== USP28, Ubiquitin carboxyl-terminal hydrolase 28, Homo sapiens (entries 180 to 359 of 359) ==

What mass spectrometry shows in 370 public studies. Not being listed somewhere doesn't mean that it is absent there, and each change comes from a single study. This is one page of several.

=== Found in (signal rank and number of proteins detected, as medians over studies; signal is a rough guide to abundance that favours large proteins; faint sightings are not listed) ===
A549 cells (Homo sapiens with Simian adenovirus Y25 with Severe acute respiratory syndrome coronavirus 2)	rank 4200 of 6400 (1 study)
Huh7 cells	rank 5000 of 8700 (4 studies, 4000 to 5400)
SK-MEL-28 cells	rank 5500 of 11000 (1 study)
cerebral organoids	rank 4500 of 7200 (2 studies, 4100 to 4900)
H1299 cells	rank 4600 of 7500 (2 studies, 4500 to 4800)
brain endothelial cells	rank 4900 of 8500 (1 study)
MD55A3 cells	rank 4700 of 7700 (1 study)
osteoblasts	rank 4500 of 7100 (1 study)
A431 cells	rank 4800 of 8000 (2 studies, 4200 to 5500)
glioma stem cells	rank 5000 of 8500 (2 studies, 3900 to 6100)
prostate cancer cells	rank 5300 of 9600 (1 study)
kidney endothelial cells	rank 5000 of 8500 (1 study)
1BR3-hTERT cells	rank 4700 of 7400 (1 study)
K029A cells	rank 4400 of 6600 (1 study)
Ramos cells	rank 4500 of 6800 (1 study)
fibroblasts (Homo sapiens with Murine respirovirus)	rank 4700 of 7300 (1 study)
skin tumor	rank 4400 of 6500 (1 study)
hTERT RPE-1 cells	rank 4900 of 7800 (2 studies, 4800 to 5000)
CD8+ CAR-T cells	rank 4400 of 6400 (1 study)
mesenchymal stem cells	rank 4400 of 6300 (1 study)
gastric cancer cell lines	rank 4800 of 7500 (1 study)
Flp-In 293 cells	rank 4900 of 7700 (1 study)
Huh7 cells (Homo sapiens with Severe acute respiratory syndrome coronavirus 2)	rank 4900 of 7600 (1 study)
iPSC-derived macrophages	rank 5400 of 9100 (1 study)
lung endothelial cells	rank 5200 of 8500 (1 study)
COR-L24 cells	rank 5200 of 8500 (1 study)
fibroblasts (Homo sapiens with human cytomegalovirus)	rank 4600 of 6600 (1 study)
WM239A cells	rank 4800 of 7200 (1 study)
prostate cancer organoids	rank 4800 of 7100 (1 study)
BE(2)-C cells	rank 4900 of 7400 (1 study)
HFFF2 cells (Homo sapiens with Human betaherpesvirus 5)	rank 4800 of 6800 (1 study)
BLM cells	rank 5100 of 7700 (1 study)
foreskin fibroblasts	rank 4900 of 7200 (1 study)
HUVEC	rank 5400 of 8500 (3 studies, 4500 to 5500)
placenta barrier model	rank 4900 of 7000 (1 study)
Ewing sarcoma cells	rank 5000 of 7300 (1 study)
aortic endothelial cells	rank 5500 of 8600 (1 study)
kidney tubular epithelial cells	rank 5800 of 9200 (1 study)
MEL202 R625G-DEG cells	rank 5400 of 7900 (1 study)
cardiac endothelial cells	rank 5600 of 8400 (1 study)
iPSC-derived neuronal cells	rank 5300 of 7600 (1 study)
SW1463 cells	rank 5700 of 8600 (1 study)
SNU-C5 cells	rank 5600 of 8000 (1 study)
SNU-C5 cells (Homo sapiens with Escherichia coli)	rank 6000 of 9100 (1 study)
liver endothelial cells	rank 5800 of 8400 (1 study)
blood outgrowth endothelial cells	rank 5800 of 8300 (1 study)
colorectal tumor	rank 6800 of 10000 (1 study)

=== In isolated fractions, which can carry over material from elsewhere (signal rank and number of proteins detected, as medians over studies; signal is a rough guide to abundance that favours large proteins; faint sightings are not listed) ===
naive pluripotent stem cells, chromatin	rank 550 of 5600 (1 study)

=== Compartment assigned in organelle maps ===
cytosol (UniProt gives nucleus and nucleoplasm)	U2OS cells, HEK293 cells, SGBS preadipocytes, iPSC-CMs, CFBE41o- cells
nucleosol	HCC827 cells, MCF7 cells, NCI-H322 cells

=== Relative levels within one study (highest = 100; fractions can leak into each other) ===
MDA-MB-468 cells 100, MDA-MB-231 cells 88, MDA-MB-453 cells 87, HCC1937 cells 81, down to SUM185PE cells 49
induced pluripotent stem cells 100, embryoid bodies 65, foreskin fibroblasts 38
induced pluripotent stem cells 100, HT-29 cells 68, RKO cells 51
KYSE-270 cells 100, SU.86.86 cells 34, TT cells 21, COR-L24 cells 15
induced pluripotent stem cells 100, iPSC-derived endothelial cells 16, HUVEC 15
CAL-33 cells 100, HEK293T cells 95, SK-N-AS cells 36, Jurkat cells 18
HEK293T cells 100, U2OS cells 83, RPE1 cells 45, HCT116 cells 40
SW1990 cells 100, PANC-1 cells 97, MIA PaCa-2 cells 48, AsPC-1 cells 27, down to HPAC cells 8
fractions of neural stem cells: cytosol 100, whole 84, nucleus 32
MOLM-16 cells 100, K562 cells 56, NOMO-1 cells 27

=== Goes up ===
human acute myeloid leukaemia cells | TGS1 knockdown vs control shRNA | 1.5× (n=3)
human CHLA-10 Ewing sarcoma cells with doxycycline-inducible EWSR1-FLI1 shRNA | doxycycline-induced EWSR1-FLI1 knockdown vs untreated | 1.6× (n=3)
cultured human cells | FBL knockdown vs scrambled control, 48 h | 1.3× (n=3)
laser-microdissected epithelial cells from human fallopian tube lesions and high-grade serous carcinoma | invasive carcinoma vs FOXJ1-negative epithelium | 1.6× (n=6)
crude chromatin fraction of human HEK293 cells | heat shock vs control | 4.2× (n=3)
crude chromatin fraction of human HEK293 cells | heat shock followed by recovery vs control | 3× (n=3)
human HL-60 acute myeloid leukemia cells | venetoclax-azacitidine resistant subline vs parental | 2× (n=4)
human induced pluripotent stem cells 201B7 vs human dermal fibroblasts HDF1388 in culture | iPSC 201B7 vs parental dermal fibroblasts | quantified only in iPSC (n=3)
human iPSC-derived cardiomyocytes | day 60 vs day 5 of maturation, cTnC D65A mutant | 4.8× (n=3)
human MCF7 breast cancer cells | STARD7 shRNA knockdown vs control shRNA | 1.7× (n=3)
human induced pluripotent stem cell-derived retinal pigment epithelium monolayers | 48 h after enzymatic dissociation vs undissociated monolayer | 1.4× (n=3)
human SU-DHL-6 diffuse large B cell lymphoma cells | DOT1L inhibitor plus EZH2 inhibitor vs DMSO | 1.6× (n=4)

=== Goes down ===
human 1BR3-hTERT immortalized fibroblasts | 6 Gy irradiation (48 h) vs untreated, in PBRM1 knockout cells | 1.3× (n=2)
human 22Rv1 prostate cancer cells vs human RWPE-1 benign prostate epithelial cells | 22Rv1 prostate cancer cells vs benign RWPE-1 cells, both in MEM | 1.5× (n=3)
human A375 melanoma cells | CR-1-31-B (10 nM, 36 h) vs DMSO | 1.5× (n=4)
human A549-ACE2 cells | SARS-CoV-2 infection (24 h) vs mock | 1.6× (n=4)
primary B cells isolated from human peripheral blood and cultured | EBV infection (2 days) vs uninfected | 1.4× (n=3)
primary B cells isolated from human peripheral blood and cultured | EBV infection (7 days) vs uninfected | 1.3× (n=3)
primary B cells isolated from human peripheral blood and cultured | EBV infection (14 days) vs uninfected | 1.5× (n=3)
primary B cells isolated from human peripheral blood and cultured | EBV infection (28 days) vs uninfected | 1.4× (n=3)
10-week cortical organoids differentiated from human induced pluripotent stem cells vs human induced pluripotent stem cells (UCLiOO017-A-1 line) | cortical organoids (IDMA medium) vs undifferentiated iPSCs | quantified only in iPSC (n=3)
human DU145 prostate cancer cells | menadione vs untreated | 1.6× (n=4)
embryoid bodies differentiated from human hi12 iPSCs vs human hi12 induced pluripotent stem cells | embryoid bodies vs iPSCs | 1.5× (n=3)
human HEK293T cells | MLN4924 vs DMSO in cysteine-free medium | 1.5× (n=4)
human HMC3 microglial cells | narciclasine (24 h) vs DMSO | 1.7× (n=3)
proliferative early-passage human IMR90 lung fibroblasts | Inflachromene (5 days) vs untreated | 1.7× (n=3)
induced hepatocytes differentiated from human iPSCs in culture vs human induced pluripotent stem cells | induced hepatocytes vs iPSCs, both control | 1.7× (n=5)
human hiPSC-derived Ngn2-induced neurons vs human hiPSCs | Ngn2-induced neurons (18 days) vs hiPSCs | 9.3× (n=2)
H9 human embryonic stem cells differentiating into induced neurons by NGN2 induction | day 1 vs day 0 of neuronal differentiation | 1.4× (n=2)
H9 human embryonic stem cells differentiating into induced neurons by NGN2 induction | day 2 vs day 0 of neuronal differentiation | 1.3× (n=2)
H9 human embryonic stem cells differentiating into induced neurons by NGN2 induction | day 4 vs day 0 of neuronal differentiation | 1.8× (n=2)
H9 human embryonic stem cells differentiating into induced neurons by NGN2 induction | day 6 vs day 0 of neuronal differentiation | 2.5× (n=2); this study has 3 more such comparisons
human iPSC-derived cells carrying doxycycline-inducible NGN2, cultured feeder-free | day 7 of neuronal induction vs undifferentiated iPSCs | 9× (n=3)
human iPSC-derived cells carrying doxycycline-inducible NGN2, cultured feeder-free | day 14 of neuronal induction vs undifferentiated iPSCs | 5.9× (n=3)
human iPSC-derived endothelial cells vs human induced pluripotent stem cells | iPSC-derived endothelial cells (day 21) vs undifferentiated iPSCs | 6× (n=3)
human induced pluripotent stem cells differentiated into keratinocytes in culture | day 17 of differentiation vs day 0 | 1.9× (n=5)
human KOLF2.1J iPSCs differentiated into neurons in culture | day 3 of neuronal differentiation vs undifferentiated iPSCs | 2.2× (n=5)
human KOLF2.1J iPSCs differentiated into neurons in culture | day 7 of neuronal differentiation vs undifferentiated iPSCs | 5.6× (n=5)
human KOLF2.1J iPSCs differentiated into neurons in culture | day 10 of neuronal differentiation vs undifferentiated iPSCs | 6.6× (n=5)
human KOLF2.1J iPSCs differentiated into neurons in culture | day 21 of neuronal differentiation vs undifferentiated iPSCs | 12× (n=5)
human KOLF2.1J iPSCs differentiated into neurons in culture | day 28 of neuronal differentiation vs undifferentiated iPSCs | 4.3× (n=5)
human NGN3-inducible iPSC-derived neurons (NGN3m line) differentiated in culture | day 3 vs day 0 of doxycycline-induced NGN3 differentiation | 2.3× (n=3)
human NGN3-inducible iPSC-derived neurons (NGN3m line) differentiated in culture | day 5 vs day 0 of doxycycline-induced NGN3 differentiation | 6.2× (n=3)
human NGN3-inducible iPSC-derived neurons (NGN3m line) differentiated in culture | day 5 vs day 3 of doxycycline-induced NGN3 differentiation | 2.6× (n=3)
human Ff-I01 iPSCs differentiated into hepatocyte-like cells in 2D culture | day 4 of differentiation vs day 0 iPSCs | 1.8× (n=2)
human Ff-I01 iPSCs differentiated into hepatocyte-like cells in 2D culture | day 7 of differentiation vs day 0 iPSCs | 1.5× (n=3)
human Ff-I01 iPSCs differentiated into hepatocyte-like cells in 2D culture | day 9 of differentiation vs day 0 iPSCs | 1.9× (n=3)
human Ff-I01 iPSCs differentiated into hepatocyte-like cells in 2D culture | day 11 of differentiation vs day 0 iPSCs | 2.2× (n=3); this study has 3 more such comparisons
NP-40-soluble proteins of human K562 cells | heat shock (1 h recovery) vs mock shock | 1.6× (n=3)
NP-40-soluble proteins of human K562 cells | heat shock (2 h recovery) vs mock shock | 1.5× (n=3)
human LM3 hepatocellular carcinoma cells | MALAT1 knockdown vs negative control | 2.7× (n=3)
laser-microdissected cells from FFPE lymph node tissue of a patient with composite lymphoma | classical Hodgkin lymphoma cells vs germinal centre B cells | quantified only in Germinal centre (n=4, technical repeats)
human MCF7 breast cancer cells | long-term estrogen-deprived (LTED) vs parental, both serum-starved and unstimulated | 1.9× (n=3)
human MCF7 breast cancer cells | tamoxifen-resistant (TAMR) vs parental, both serum-starved and unstimulated | 1.6× (n=3)
human MCF7 breast cancer cells | long-term estrogen-deprived (LTED) cells in their own estrogen-free medium vs parental cells in normal medium | 2× (n=3)
human MCF7 breast cancer cells | tamoxifen-resistant (TAMR) cells with 4-hydroxytamoxifen vs parental cells in normal medium | 1.6× (n=3)
human MCF7 breast cancer cells | long-term estrogen deprivation vs parental regular medium | 2.1× (n=3)
human MDA-MB-231 breast cancer cells | palbociclib (7 days) vs DMSO, serum-free medium for the last 24 h | 1.3× (n=3)
human MM.1S multiple myeloma cells | E14 (1 µM, 18 h) vs DMSO | 2.1× (n=4)
in vitro differentiated human SGBS adipocytes | 10 µM TBBPA vs DMSO (4 days) | 1.6× (n=4)
human SH-SY5Y neuroblastoma cells | differentiated vs undifferentiated, wild type | 2.3× (n=3)
human SH-SY5Y neuroblastoma cells | FT671 vs DMSO, undifferentiated | 1.8× (n=3)
human SH-SY5Y neuroblastoma cells | differentiation for 10 days vs undifferentiated, wild type | 2.7× (n=3)
human pluripotent stem cells differentiating into cerebral organoids | 4 days vs 0 min of differentiation | 1.3× (n=4)
human SUM159 breast cancer cells | MZ1-resistant vs parental | 1.5× (n=4)
human U2OS osteosarcoma cells | Nutlin-3a (24 h) vs DMSO, in RFX7 knock-out cells | 1.5× (n=10)
human U-2 OS osteosarcoma cells | 32 °C vs 37 °C in non-silencing control cells | 1.8× (n=4)
human U-2 OS osteosarcoma cells | 32 °C vs 37 °C in CPSF6 knockdown cells | 2× (n=4)
human U2OS cells | EL133 vs DMSO | 1.7× (n=4)
human U2OS cells | Bardoxolone vs DMSO | 2.2× (n=4)
tissue-engineered human veins | reconditioning with whole blood vs decellularized | 1.4× (n=15)

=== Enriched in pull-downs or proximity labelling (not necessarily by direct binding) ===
streptavidin pull-downs of biotinylated proteins from human A375 melanoma cells expressing TurboID-HMGB2 vs streptavidin pull-downs of biotinylated proteins from human A375 melanoma cells expressing nuclear-localized TurboID | TurboID-HMGB2 pull-down vs nuclear-localized TurboID control | 2.1× (n=3)
anti-HA pull-downs of lysate from human BT549 breast cancer cells | HA-Ub-VME probe pull-down vs no-probe control | quantified only in HA-Ub-VME probe (n=2)
StcE E447D mucin pull-downs from human Capan-2 pancreatic cancer cell lysate vs human Capan-2 pancreatic cancer cell lysate | StcE E447D pull-down vs unenriched lysate | 87× (n=3)
anti-HA pull-downs from human cultured cells arrested in mitosis with nocodazole and treated with BI-2536 | PLK1-3HA pull-down vs control pull-down | quantified only in PLK1-3HA (n=6)
streptavidin BioID pull-downs from human HEK293 T-REx Flp-In cells | BirA*-METTL3 (N-terminal) pull-down vs BirA* alone | 2.3× (n=4)
streptavidin BioID pull-downs from human HEK293 T-REx Flp-In cells | BirA*-METTL3 (N-terminal) pull-down vs NLS-BirA* | 2.8× (n=4)
streptavidin pull-downs of biotinylated proteins from human HAP1 cells | TurboID-PARP7 pull-down vs parental cells without TurboID | quantified only in TurboID-PARP7 (n=3)
streptavidin pull-downs from human HCT116 cells | base-edited endogenous p53-BirA* fusion vs uncut T2A-BirA* cells (no guide RNA) | 6.4× (n=3)
co-immunoprecipitations from human HEK293 cells | PLPBP co-immunoprecipitation vs control IgG | quantified only in PLPBP IP (n=4)
GFP-Trap pull-downs from doxycycline-induced human Flp-In T-REx 293 cells | GFP-FIP200 pull-down vs GFP alone, complete medium | 2.6× (n=3)
streptavidin pull-downs from human HEK293 cells | tLT330-BirA*Flag pull-down vs BirA*Flag alone | 3.8× (n=3)
anti-HA pull-downs from human HEK293T cells | HA-GABARAP-L2 WT pull-down vs HA-only control | quantified only in GABARAP-L2 WT (n=3)
anti-HA pull-downs from human HEK293T cells | HA-GABARAP-L2 S87/88A pull-down vs HA-only control | quantified only in S87/88A (n=3)
anti-HA pull-downs from human HEK293T cells | HA-GABARAP-L2 S87/88D pull-down vs HA-only control | quantified only in S87/88D (n=3)
NeutrAvidin pull-downs of biotinylated proteins from human HEK293T cells overexpressing PARP-7 fusion proteins | Myc-BirA*-PARP-7 proximity labeling vs GFP-PARP-7 control | quantified only in BirA*-PARP-7 (n=2)
anti-FLAG pull-downs from human HEK293T cells transiently transfected with 3xFLAG constructs | 3xFLAG-DIDO2 pull-down vs empty vector | quantified only in DIDO2 (n=3)
anti-FLAG pull-downs from human HEK293T cells transiently transfected with 3xFLAG constructs | 3xFLAG-DIDO3 ΔN pull-down vs empty vector | quantified only in DIDO3 ΔN (n=3)
streptavidin pull-downs of APEX2-labelled proteins from doxycycline-induced human HEK293T cells expressing APEX2 fusion constructs | TTP zinc-finger mutant-APEX2 pull-down vs GFP-APEX2 control | 2.1× (n=3)
anti-HA pull-downs from human SH-SY5Y neuroblastoma cell lysates | HA-Ub-PA probe pull-down vs no-probe control | quantified only in probe, DMSO (n=2)
RIME chromatin pull-downs from human VCaP cells | SUMO2/3 pull-down vs IgG control pull-down, vehicle-treated | 29× (n=3)

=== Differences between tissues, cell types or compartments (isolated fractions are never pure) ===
Homo sapiens | embryonic stem cells vs foreskin fibroblasts | quantified only in hESCs (n=3)
Homo sapiens | fibroblasts vs iPSCs | 2.6× lower (n=3)
Homo sapiens | foreskin fibroblasts vs HS980 embryonic stem cells | 1.7× lower (n=3)
Homo sapiens HEK293F cells | nuclear fraction vs cytoplasmic fraction | 1.9× higher (n=4)
Homo sapiens | HLE cells vs PH5CH hepatocytes | 2.8× higher (n=3)
Homo sapiens | HT-29 cells vs iPSCs | 1.4× lower (n=3)
Homo sapiens | HUVECs vs iPSCs | 5× lower (n=3)
Homo sapiens | hiPS cells vs HEK293 cells, both carrying inducible KRAB-dCas9 | 4.2× higher (n=3)
human neural stem cells | nucleus vs whole cell input | 2.3× lower (n=4)
human neural stem cells | nucleus vs cytosol | 2.7× lower (n=4)
Homo sapiens | RKO cells vs iPSCs | 1.9× lower (n=3)

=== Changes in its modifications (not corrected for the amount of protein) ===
K385 ubiquitylation (GlyGly on lysine) (Q96RU2): left atrial appendage tissue of patients undergoing cardiac valve surgery | atrial fibrillation vs sinus rhythm | 2.3× lower (n=3)
K425 ubiquitylation (GlyGly on lysine) (Q96RU2): left atrial appendage tissue of patients undergoing cardiac valve surgery | atrial fibrillation vs sinus rhythm | 1.9× lower (n=3)
S1053 phosphorylation (Q96RU2): human cardiac myocytes (HCM) in culture | 10% serum (10 min) vs untreated | 3× lower (n=4)
S113 phosphorylation (Q96RU2): human DLD-1 cells | 10% serum (10 min) vs untreated | 1.5× lower (n=4)
S113 phosphorylation (Q96RU2): human HaCaT cells | 10% serum (10 min) vs untreated | 1.5× lower (n=4)
S113 phosphorylation (Q96RU2): human MIA PaCa-2 cells | 10% serum (10 min) vs untreated | 2.2× lower (n=4)
S131 phosphorylation (Q96RU2): human BL-2 Burkitt lymphoma cells | 30 min anti-IgM stimulation vs unstimulated, both with DMSO solvent | 1.5× lower (n=2)
S248 phosphorylation (Q96RU2): human SU-DHL-4 cells | additional 10% serum (10 min) vs untreated | 61× higher (n=4)
S279 phosphorylation (Q96RU2): human SU-DHL-4 cells | additional 10% serum (10 min) vs untreated | 3.6× higher (n=4)
S375 phosphorylation (Q96RU2): human BL-2 Burkitt lymphoma cells | 30 min anti-IgM stimulation vs unstimulated, both with DMSO solvent | 1.5× higher (n=2)
S375 phosphorylation (Q96RU2): human HaCaT cells | 10% serum (10 min) vs untreated | 7.2× higher (n=4)
S375 phosphorylation (Q96RU2): human OVCAR5 ovarian cancer cells | cisplatin for 24 h vs untreated, V5 control cells | quantified only in V5 untreated (n=4)
S375 phosphorylation (Q96RU2): human RPE-1 retinal pigment epithelial cells | DYRK1A(WT)-SFB overexpression vs parental | 1.6× lower (n=4)
S495 phosphorylation (Q96RU2): human pluripotent stem cells differentiating into cerebral organoids | 8 days vs 0 min of differentiation | 1.5× lower (n=4)
S503 phosphorylation (Q96RU2): human PANC-1 pancreatic carcinoma cells | vvDD-IL2 vaccinia virus infection vs mock | 1.5× higher (n=4)
S504 phosphorylation (Q96RU2): human PANC-1 pancreatic carcinoma cells | vvDD-IL2 vaccinia virus infection vs mock | 1.9× higher (n=4)
S508 phosphorylation (Q96RU2): human PANC-1 pancreatic carcinoma cells | vvDD-IL2 vaccinia virus infection vs mock | 1.6× higher (n=4)